# Bos taurus GOLM1 Golgi membrane protein 1

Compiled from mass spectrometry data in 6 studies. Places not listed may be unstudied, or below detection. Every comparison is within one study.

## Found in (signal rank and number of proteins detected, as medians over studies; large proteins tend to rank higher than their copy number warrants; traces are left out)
- testis | #900 of 4400 (1 study)
- vitreous humor | #470 of 1200 (1 study)
- cumulus cells | #780 of 2100 (1 study)
- MDBK cells | #1400 of 3100 (1 study)
- arcuate nucleus | #1700 of 4300 (1 study)
- MDBK cells (Bos taurus with Caprine alphaherpesvirus 1) | #1500 of 3100 (1 study)
- myoblasts | #2100 of 4800 (1 study)